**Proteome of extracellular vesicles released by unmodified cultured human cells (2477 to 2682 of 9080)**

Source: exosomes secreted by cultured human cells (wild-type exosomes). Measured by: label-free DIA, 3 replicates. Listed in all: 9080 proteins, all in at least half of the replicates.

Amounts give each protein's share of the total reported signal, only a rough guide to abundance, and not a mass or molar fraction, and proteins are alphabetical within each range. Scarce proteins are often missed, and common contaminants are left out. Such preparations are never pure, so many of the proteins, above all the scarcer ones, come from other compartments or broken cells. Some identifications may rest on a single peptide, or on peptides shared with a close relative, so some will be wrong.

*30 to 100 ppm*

| Symbol | Accession | Protein name | Usual location |
| --- | --- | --- | --- |
| AAMP | Q13685 | Angio-associated migratory cell protein | cell membrane and cytoplasm |
| ACAP2 | Q15057 | Arf-GAP with coiled-coil, ANK repeat and PH domain-containing protein 2 | cell membrane and endosome membrane |
| ADD2 | P35612 | Beta-adducin | cytoplasm and cytoskeleton |
| AIP | O00170 | AH receptor-interacting protein | cytoplasm |
| ANKS1A | Q92625 | Ankyrin repeat and SAM domain-containing protein 1A | cytoplasm and cell projection |
| APAF1 | O14727 | Apoptotic protease-activating factor 1 | cytoplasm |
| ARHGAP5 | Q13017 | Rho GTPase-activating protein 5 | cytoplasm and cell membrane |
| ARRB1 | P49407 | Beta-arrestin-1 | cytoplasm and nucleus |
| ATM | Q13315 | Serine-protein kinase ATM | nucleus and cytoplasmic vesicle |
| ATP6V1G1 | O75348 | V-type proton ATPase subunit G 1 | apical cell membrane |
| ATXN2L | Q8WWM7 | Ataxin-2-like protein | membrane and cytoplasm |
| BCAM | P50895 | Basal cell adhesion molecule | cell membrane |
| BLOC1S1 | P78537 | Biogenesis of lysosome-related organelles complex 1 subunit 1 | mitochondrion and cytoplasm |
| BRD4 | O60885 | Bromodomain-containing protein 4 | nucleus and chromosome |
| BRMS1L | Q5PSV4 | Breast cancer metastasis-suppressor 1-like protein | nucleus |
| BTN2A1 | Q7KYR7 | Butyrophilin subfamily 2 member A1 | membrane |
| CARMIL1 | Q5VZK9 | F-actin-uncapping protein LRRC16A | cytoplasm and cytoskeleton |
| CASP7 | P55210 | Caspase-7 | cytoplasm and cytosol |
| CASP8 | Q14790 | Caspase-8 | cytoplasm and nucleus |
| CCNB1 | P14635 | G2/mitotic-specific cyclin-B1 | cytoplasm and nucleus |
| CD47 | Q08722 | Leukocyte surface antigen CD47 | cell membrane |
| CELF1 | Q92879 | CUGBP Elav-like family member 1 | nucleus and cytoplasm |
| CHID1 | Q9BWS9 | Chitinase domain-containing protein 1 | secreted and lysosome |
| CHKA | P35790 | Choline kinase alpha | cytoplasm and cytosol |
| CHMP3 | Q9Y3E7 | Charged multivesicular body protein 3 | cytoplasm and cytosol |
| CHST10 | O43529 | Carbohydrate sulfotransferase 10 | Golgi |
| CNOT7 | Q9UIV1 | CCR4-NOT transcription complex subunit 7 | nucleus and cytoplasm |
| CNOT8 | Q9UFF9 | CCR4-NOT transcription complex subunit 8 | cytoplasm and nucleus |
| COL12A1 | Q99715 | Collagen alpha-1(XII) chain | secreted and extracellular space |
| COMMD3 | Q9UBI1 | COMM domain-containing protein 3 | cytoplasm and nucleus |
| COMMD5 | Q9GZQ3 | COMM domain-containing protein 5 | cytoplasm and nucleus |
| COMMD8 | Q9NX08 | COMM domain-containing protein 8 | cytoplasm and nucleus |
| CORO1A | P31146 | Coronin-1A | cytoplasm and cytoskeleton |
| CSTB | P04080 | Cystatin-B | cytoplasm and nucleus |
| CUTA | O60888 | Protein CutA |  |
| CXXC1 | Q9P0U4 | CXXC-type zinc finger protein 1 | nucleus |
| CYB5R3 | P00387 | NADH-cytochrome b5 reductase 3 | endoplasmic reticulum and mitochondrion |
| DAGLB | Q8NCG7 | Diacylglycerol lipase-beta | cell membrane |
| DDHD1 | Q8NEL9 | Phospholipase DDHD1 | cytoplasm |
| DDX18 | Q9NVP1 | ATP-dependent RNA helicase DDX18 | nucleus and nucleolus |
| DHRS11 | Q6UWP2 | Dehydrogenase/reductase SDR family member 11 | secreted |
| DHX38 | Q92620 | Pre-mRNA-splicing factor ATP-dependent RNA helicase PRP16 | nucleus |
| DIAPH2 | O60879 | Protein diaphanous homolog 2 | cytoplasm and cytosol |
| DIP2C | Q9Y2E4 | Disco-interacting protein 2 homolog C |  |
| DNM1 | Q05193 | Dynamin-1 | cell membrane and membrane |
| DNMBP | Q6XZF7 | Dynamin-binding protein | cytoplasm and Golgi |
| DRAP1 | Q14919 | Dr1-associated corepressor | nucleus |
| DUSP9 | Q99956 | Dual specificity protein phosphatase 9 | cytoplasm |
| DYNC1LI2 | O43237 | Cytoplasmic dynein 1 light intermediate chain 2 | cytoplasm and cytoskeleton |
| EED | O75530 | Polycomb protein EED | nucleus and chromosome |
| EFR3A | Q14156 | Protein EFR3 homolog A | cell membrane and cytoplasm |
| EGFR | P00533 | Epidermal growth factor receptor | cell membrane and endoplasmic reticulum |
| ENOPH1 | Q9UHY7 | Enolase-phosphatase E1 | cytoplasm and nucleus |
| EYA3 | Q99504 | Protein phosphatase EYA3 | cytoplasm and nucleus |
| FAH | P16930 | Fumarylacetoacetase |  |
| FBXW11 | Q9UKB1 | F-box/WD repeat-containing protein 11 | cytoplasm and nucleus |
| FLOT1 | O75955 | Flotillin-1 | cell membrane and endosome |
| FN3KRP | Q9HA64 | Ketosamine-3-kinase |  |
| FOXRED2 | Q8IWF2 | FAD-dependent oxidoreductase domain-containing protein 2 | endoplasmic reticulum |
| FUS | P35637 | RNA-binding protein FUS | nucleus |
| FZD2 | Q14332 | Frizzled-2 | membrane and cell membrane |
| GALM | Q96C23 | Galactose mutarotase | cytoplasm |
| GATAD2B | Q8WXI9 | Transcriptional repressor p66-beta | nucleus and chromosome |
| GCLM | P48507 | Glutamate--cysteine ligase regulatory subunit |  |
| GIT1 | Q9Y2X7 | ARF GTPase-activating protein GIT1 | cytoplasm and synapse |
| GLT8D1 | Q68CQ7 | Glycosyltransferase 8 domain-containing protein 1 | membrane |
| GPD1L | Q8N335 | Glycerol-3-phosphate dehydrogenase 1-like protein | cytoplasm |
| GPKOW | Q92917 | G-patch domain and KOW motifs-containing protein | nucleus |
| GPX3 | P22352 | Glutathione peroxidase 3 | secreted |
| GRN | P28799 | Progranulin | secreted and lysosome |
| GSS | P48637 | Glutathione synthetase |  |
| H3C1 | P68431 | Histone H3.1 | nucleus and chromosome |
| HARS1 | P12081 | Histidine--tRNA ligase, cytoplasmic | cytoplasm |
| HEATR5A | Q86XA9 | HEAT repeat-containing protein 5A |  |
| HEATR5B | Q9P2D3 | HEAT repeat-containing protein 5B | cytoplasm and perinuclear region |
| HEATR6 | Q6AI08 | HEAT repeat-containing protein 6 |  |
| HEMK2 | Q9Y5N5 | Methyltransferase HEMK2 | nucleus |
| HERC4 | Q5GLZ8 | Probable E3 ubiquitin-protein ligase HERC4 | cytoplasm and cytosol |
| HK2 | P52789 | Hexokinase-2 | mitochondrion and cytoplasm |
| HNRNPA0 | Q13151 | Heterogeneous nuclear ribonucleoprotein A0 | nucleus |
| HSPA14 | Q0VDF9 | Heat shock 70 kDa protein 14 | cytoplasm and cytosol |
| IFT57 | Q9NWB7 | Intraflagellar transport protein 57 homolog | cell projection and cilium |
| IFT70B | Q8N4P2 | Intraflagellar transport protein 70B | cell projection and cilium |
| INTS5 | Q6P9B9 | Integrator complex subunit 5 | nucleus and cytoplasm |
| ITCH | Q96J02 | E3 ubiquitin-protein ligase Itchy homolog | cell membrane and cytoplasm |
| KIF13A | Q9H1H9 | Kinesin-like protein KIF13A | cytoplasm and cytoskeleton |
| KIF13B | Q9NQT8 | Kinesin-like protein KIF13B | cytoplasm and cytoskeleton |
| LAMTOR2 | Q9Y2Q5 | Ragulator complex protein LAMTOR2 | late endosome membrane and lysosome |
| LDHAL6B | Q9BYZ2 | L-lactate dehydrogenase A-like 6B |  |
| LLGL2 | Q6P1M3 | LLGL scribble cell polarity complex component 2 | cytoplasm |
| LMNB2 | Q03252 | Lamin-B2 | nucleus |
| LRCH1 | Q9Y2L9 | Leucine-rich repeat and calponin homology domain-containing protein 1 | cytoplasm |
| LRCH3 | Q96II8 | DISP complex protein LRCH3 | cytoplasm |
| LSG1 | Q9H089 | Large subunit GTPase 1 homolog | cytoplasm and endoplasmic reticulum |
| MAF1 | Q9H063 | Repressor of RNA polymerase III transcription MAF1 homolog | nucleus and cytoplasm |
| MAGED4 | Q96JG8 | Melanoma-associated antigen D4 |  |
| MAP3K7 | O43318 | Mitogen-activated protein kinase kinase kinase 7 | cytoplasm and cell membrane |
| MAPK14 | Q16539 | Mitogen-activated protein kinase 14 | cytoplasm and nucleus |
| MATN2 | O00339 | Matrilin-2 | secreted |
| MED1 | Q15648 | Mediator of RNA polymerase II transcription subunit 1 | nucleus |
| METTL2B | Q6P1Q9 | tRNA N(3)-cytidine methyltransferase METTL2B | cytoplasm |
| MON1A | Q86VX9 | Vacuolar fusion protein MON1 homolog A |  |
| MTHFR | P42898 | Methylenetetrahydrofolate reductase (NADPH) |  |
| MYBBP1A | Q9BQG0 | Myb-binding protein 1A | cytoplasm and nucleus |
| MYCBP2 | O75592 | E3 ubiquitin-protein ligase MYCBP2 | nucleus and cell projection |
| NAT10 | Q9H0A0 | RNA cytidine acetyltransferase | nucleus and nucleolus |
| NELFCD | Q8IXH7 | Negative elongation factor C/D | nucleus |
| NFKB1 | P19838 | Nuclear factor NF-kappa-B p105 subunit | cytoplasm and nucleus |
| NFX1 | Q12986 | Transcriptional repressor NF-X1 | nucleus |
| NHP2 | Q9NX24 | H/ACA ribonucleoprotein complex subunit 2 | nucleus and nucleolus |
| NLE1 | Q9NVX2 | Notchless protein homolog 1 | nucleus and nucleolus |
| NOP2 | P46087 | 28S rRNA (cytosine(4447)-C(5))-methyltransferase | nucleus and nucleolus |
| NSFL1C | Q9UNZ2 | NSFL1 cofactor p47 | nucleus and Golgi |
| NUDT12 | Q9BQG2 | NAD-capped RNA hydrolase NUDT12 | cytoplasm and peroxisome |
| NUP214 | P35658 | Nuclear pore complex protein Nup214 | nucleus and nuclear pore complex |
| NUP50 | Q9UKX7 | Nuclear pore complex protein Nup50 | nucleus and nuclear pore complex |
| NUP85 | Q9BW27 | Nuclear pore complex protein Nup85 | nucleus and nuclear pore complex |
| NUP88 | Q99567 | Nuclear pore complex protein Nup88 | nucleus and nuclear pore complex |
| OPHN1 | O60890 | Oligophrenin-1 | postsynapse and presynapse |
| OSBPL3 | Q9H4L5 | Oxysterol-binding protein-related protein 3 | endoplasmic reticulum and cytoplasm |
| PAK4 | O96013 | Serine/threonine-protein kinase PAK 4 | cytoplasm |
| PDIA6 | Q15084 | Protein disulfide-isomerase A6 | endoplasmic reticulum and cell membrane |
| PGLS | O95336 | 6-phosphogluconolactonase | cytoplasm |
| PI4K2A | Q9BTU6 | Phosphatidylinositol 4-kinase type 2-alpha | Golgi and membrane raft |
| PLCD1 | P51178 | 1-phosphatidylinositol 4,5-bisphosphate phosphodiesterase delta-1 |  |
| PPIC | P45877 | Peptidyl-prolyl cis-trans isomerase C | cytoplasm |
| PPP1CB | P62140 | Serine/threonine-protein phosphatase PP1-beta catalytic subunit | cytoplasm and nucleus |
| PPP1R12A | O14974 | Protein phosphatase 1 regulatory subunit 12A | cytoplasm and cytoskeleton |
| PPP1R13L | Q8WUF5 | RelA-associated inhibitor | cytoplasm and nucleus |
| PPP2R5C | Q13362 | Serine/threonine-protein phosphatase 2A 56 kDa regulatory subunit gamma isoform | nucleus and chromosome |
| PPP4R2 | Q9NY27 | Serine/threonine-protein phosphatase 4 regulatory subunit 2 | cytoplasm and cytoskeleton |
| PRKAR1B | P31321 | cAMP-dependent protein kinase type I-beta regulatory subunit | cell membrane |
| PSMG3 | Q9BT73 | Proteasome assembly chaperone 3 |  |
| PTP4A2 | Q12974 | Protein tyrosine phosphatase type IVA 2 | cell membrane and early endosome |
| PTPN2 | P17706 | Tyrosine-protein phosphatase non-receptor type 2 | endoplasmic reticulum and nucleus |
| PURB | Q96QR8 | Transcriptional regulator protein Pur-beta | nucleus |
| QKI | Q96PU8 | KH domain-containing RNA-binding protein QKI | nucleus and cytoplasm |
| RAB11FIP1 | Q6WKZ4 | Rab11 family-interacting protein 1 | recycling endosome and cytoplasmic vesicle |
| RAI14 | Q9P0K7 | Ankycorbin | cytoplasm and cytoskeleton |
| RASA2 | Q15283 | Ras GTPase-activating protein 2 | cytoplasm and perinuclear region |
| RIOX2 | Q8IUF8 | Ribosomal oxygenase 2 | nucleus and nucleolus |
| RNF40 | O75150 | E3 ubiquitin-protein ligase BRE1B | nucleus |
| ROBO1 | Q9Y6N7 | Roundabout homolog 1 | cell membrane and cell projection |
| RPL37 | P61927 | Large ribosomal subunit protein eL37 | cytoplasm |
| RPN1 | P04843 | Dolichyl-diphosphooligosaccharide--protein glycosyltransferase subunit 1 | endoplasmic reticulum and melanosome |
| RPP38 | P78345 | Ribonuclease P protein subunit p38 | nucleus and nucleolus |
| RXYLT1 | Q9Y2B1 | Ribitol-5-phosphate xylosyltransferase 1 | Golgi |
| SBF1 | O95248 | Myotubularin-related protein 5 | cytoplasm and perinuclear region |
| SCARB2 | Q14108 | Lysosome membrane protein 2 | lysosome |
| SCLY | Q96I15 | Selenocysteine lyase | cytoplasm and cytosol |
| SDSL | Q96GA7 | Serine dehydratase-like |  |
| SEH1L | Q96EE3 | Nucleoporin SEH1 | chromosome and centromere |
| SEPTIN11 | Q9NVA2 | Septin-11 | cytoplasm and cytoskeleton |
| SHISA2 | Q6UWI4 | Protein shisa-2 homolog | endoplasmic reticulum |
| SLC1A3 | P43003 | Excitatory amino acid transporter 1 | cell membrane |
| SLC1A4 | P43007 | Neutral amino acid transporter A | membrane and melanosome |
| SLC35B2 | Q8TB61 | Adenosine 3'-phospho 5'-phosphosulfate transporter 1 | Golgi |
| SLC52A2 | Q9HAB3 | Solute carrier family 52, riboflavin transporter, member 2 | cell membrane |
| SLC5A6 | Q9Y289 | Sodium-dependent multivitamin transporter | cell membrane and apical cell membrane |
| SMG5 | Q9UPR3 | Nonsense-mediated mRNA decay factor SMG5 | cytoplasm and nucleus |
| SMG7 | Q92540 | Nonsense-mediated mRNA decay factor SMG7 | cytoplasm and nucleus |
| SMS | P52788 | Spermine synthase |  |
| SNRPB2 | P08579 | U2 small nuclear ribonucleoprotein B'' | nucleus |
| SNW1 | Q13573 | SNW domain-containing protein 1 | nucleus |
| SOD1 | P00441 | Superoxide dismutase [Cu-Zn] | cytoplasm and nucleus |
| ST3GAL1 | Q11201 | CMP-N-acetylneuraminate-beta-galactosamide-alpha-2,3-sialyltransferase 1 | Golgi and secreted |
| ST3GAL4 | Q11206 | CMP-N-acetylneuraminate-beta-galactosamide-alpha-2,3-sialyltransferase 4 | Golgi and secreted |
| STK10 | O94804 | Serine/threonine-protein kinase 10 | cell membrane |
| STK3 | Q13188 | Serine/threonine-protein kinase 3 | cytoplasm and nucleus |
| STX10 | O60499 | Syntaxin-10 | Golgi |
| STX12 | Q86Y82 | Syntaxin-12 | endosome membrane and Golgi |
| STX8 | Q9UNK0 | Syntaxin-8 | membrane |
| SUSD5 | O60279 | Sushi domain-containing protein 5 | membrane |
| TARS3 | A2RTX5 | Threonine--tRNA ligase 2, cytoplasmic | cytoplasm and nucleus |
| TBC1D10A | Q9BXI6 | TBC1 domain family member 10A | cell projection and microvillus |
| TBC1D2B | Q9UPU7 | TBC1 domain family member 2B | early endosome |
| TBC1D5 | Q92609 | TBC1 domain family member 5 | endosome membrane and cytoplasmic vesicle |
| TCP11L1 | Q9NUJ3 | T-complex protein 11-like protein 1 |  |
| THOC2 | Q8NI27 | THO complex subunit 2 | nucleus and cytoplasm |
| TIAL1 | Q01085 | Nucleolysin TIAR | nucleus and cytoplasm |
| TOE1 | Q96GM8 | Target of EGR1 protein 1 | nucleus and nucleolus |
| TOR1A | O14656 | Torsin-1A | endoplasmic reticulum and nucleus |
| TOR2A | Q5JU69 | Torsin-2A | endoplasmic reticulum |
| TRIP4 | Q15650 | Activating signal cointegrator 1 | nucleus and cytoplasm |
| TRMT2A | Q8IZ69 | tRNA (uracil-5-)-methyltransferase homolog A | cytoplasm and cytosol |
| TRPC4AP | Q8TEL6 | Short transient receptor potential channel 4-associated protein | cytoplasm and perinuclear region |
| TSPAN14 | Q8NG11 | Tetraspanin-14 | cell membrane |
| TTK | P33981 | Dual specificity protein kinase TTK |  |
| TXNDC16 | Q9P2K2 | Thioredoxin domain-containing protein 16 | secreted and endoplasmic reticulum |
| UBQLN4 | Q9NRR5 | Ubiquilin-4 | nucleus and cytoplasm |
| UBXN1 | Q04323 | UBX domain-containing protein 1 | cytoplasm |
| ULBP2 | Q9BZM5 | UL16-binding protein 2 | cell membrane and endoplasmic reticulum |
| UNG | P13051 | Uracil-DNA glycosylase | mitochondrion and nucleus |
| UQCRFS1P1/UQCRFS1 | P0C7P4 | Putative cytochrome b-c1 complex subunit Rieske-like protein 1 | membrane |
| USP25 | Q9UHP3 | Ubiquitin carboxyl-terminal hydrolase 25 | cytoplasm and nucleus |
| VASP | P50552 | Vasodilator-stimulated phosphoprotein | cytoplasm and cytoskeleton |
| VCL | P18206 | Vinculin | cell membrane and cell junction |
| VPS33B | Q9H267 | Vacuolar protein sorting-associated protein 33B | late endosome membrane and lysosome |
| VRK3 | Q8IV63 | Serine/threonine-protein kinase VRK3 | nucleus and cytoplasm |
| WASL | O00401 | Actin nucleation-promoting factor WASL | cytoplasm and cytoskeleton |
| WLS | Q5T9L3 | Protein wntless homolog | Golgi and cytoplasmic vesicle membrane |
| XPO4 | Q9C0E2 | Exportin-4 | cytoplasm and nucleus |
| XRN1 | Q8IZH2 | 5'-3' exoribonuclease 1 | cytoplasm |
| ZBTB21 | Q9ULJ3 | Zinc finger and BTB domain-containing protein 21 | nucleus |
| ZNF622 | Q969S3 | Cytoplasmic 60S subunit biogenesis factor ZNF622 | cytoplasm and nucleus |
| ZNHIT2 | Q9UHR6 | Zinc finger HIT domain-containing protein 2 |  |